**gB Envelope glycoprotein B in Varicella-zoster virus**

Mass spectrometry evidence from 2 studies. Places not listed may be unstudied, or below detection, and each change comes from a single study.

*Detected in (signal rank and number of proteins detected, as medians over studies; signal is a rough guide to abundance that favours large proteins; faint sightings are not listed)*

• SK-N-BE(2) cells (Homo sapiens with Human alphaherpesvirus 3)	rank 32 of 5600 (1 study)
• iPSC-derived neurons	rank 5400 of 8100 (1 study)

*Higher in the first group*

• VZV infection (48 h) vs uninfected [human SK-N-BE2 neuroblastoma cells]: 1100-fold (n=12)
• VZV infection (22 h) vs uninfected [human SK-N-BE2 neuroblastoma cells]: 97-fold (n=4)
• VZV infection (30 h) vs uninfected [human SK-N-BE2 neuroblastoma cells]: 150-fold (n=4)